## rnpA, Ribonuclease P protein component in Escherichia coli

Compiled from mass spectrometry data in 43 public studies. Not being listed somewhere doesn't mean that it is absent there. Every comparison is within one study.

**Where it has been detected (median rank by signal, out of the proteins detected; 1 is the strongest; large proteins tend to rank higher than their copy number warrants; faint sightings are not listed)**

biofilm | rank 990 of 2400 (1 study)
cultured cells (Escherichia coli with Escherichia virus T7) | rank 1100 of 2700 (1 study)
cultured cells | rank 1000 of 2000 (33 studies, middle half 840 to 1300)
cultured cells (Escherichia coli with Escherichia phage hildybeyeler) | rank 1200 of 2400 (1 study)

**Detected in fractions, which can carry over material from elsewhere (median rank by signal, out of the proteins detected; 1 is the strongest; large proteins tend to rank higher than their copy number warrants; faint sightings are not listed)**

cultured cells, 50S ribosomal subunits | rank 90 of 560 (1 study)

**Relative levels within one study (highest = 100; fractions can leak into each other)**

fractions of cultured cells: membrane vesicles, gradient fraction 2 100, membrane vesicles, gradient fraction 10 79, membrane vesicles 78, membrane vesicles, gradient fraction 11 77, down to membrane vesicles, gradient fraction 4 28

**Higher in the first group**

Escherichia coli W3110 Δrha cells carrying a rhamnose-inducible expression vector, grown in LB; periplasmic hGH production (Hbp signal peptide) vs empty vector: 2.7× (n=3)
Escherichia coli W3110 Δrha cells carrying a rhamnose-inducible expression vector, grown in LB; periplasmic hGH production (OmpA signal peptide) vs empty vector: 2.3× (n=3)
Escherichia coli K-12 cells growing in LB; 90 min outgrowth vs stationary phase (0 min): 3.5× (n=2)
Escherichia coli K-12 MG1655 cells grown in Gutnick minimal medium and nitrogen-starved for 24 h; hfq deletion vs wild type: 1.5× (n=3)
Escherichia coli ATCC 25922 grown to early stationary phase in Mueller-Hinton broth; nitroxoline-resistant mutant M10 vs wild type: 1.8× (n=4)
Escherichia coli K-12 MG1655 cultures; lon E240K suppressor vs rnpA49 parent, both at 30 C: 1.9× (n=2)
Escherichia coli K-12 MG1655 cultures; lon E240K suppressor vs rnpA49 parent, both at 40 C: 2.7× (n=2)
Escherichia coli K-12 MG1655 cultures; 5x rnpA49 amplification vs rnpA49 parent, both at 30 C: 4.6× (n=2)
Escherichia coli K-12 MG1655 cultures; 5x rnpA49 amplification vs rnpA49 parent, both at 40 C: 5.4× (n=2)
Escherichia coli BW25113 cells grown anaerobically in LB with nitrate; 2,2'-dipyridyl (iron chelation) vs no chelator, in tusA deletion: 1.8× (n=3)
Escherichia coli ATCC 25922 cells grown in LB to early stationary phase; corramycin (0.125x MIC) vs DMSO: 1.7× (n=4)
Escherichia coli BW25113 cells grown in M9 minimal medium; glucose plus casamino acids vs glucose only, argR deletion: 1.7× (n=3)
Escherichia coli cells grown in M9 minimal medium; glucose plus casamino acids vs glucose only, strain LY177: 1.5× (n=3)

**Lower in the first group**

Escherichia coli K-12 MG1655 cells grown in MOPS glucose minimal medium; aerobic vs anaerobic growth, wild type: 1.7× (n=3)
Escherichia coli BW25113 cells grown anaerobically in LB with nitrate; tusA deletion vs wild type: 1.5× (n=3)
engineered formatotrophic Escherichia coli K4 strains carrying the mevalonate pathway plasmid; evolved K4Me2 vs K4e parental strain, during mevalonate production: 2× (n=4)
Escherichia coli BLR(DE3) cells grown in Luria Bertani broth; stationary phase (22 h) vs exponential phase (3 h): 3.2× (n=5)
engineered E. coli strain MX203 cultures; 0.05 mM IPTG vs no IPTG, phaB plasmid: 8.6× (n=3)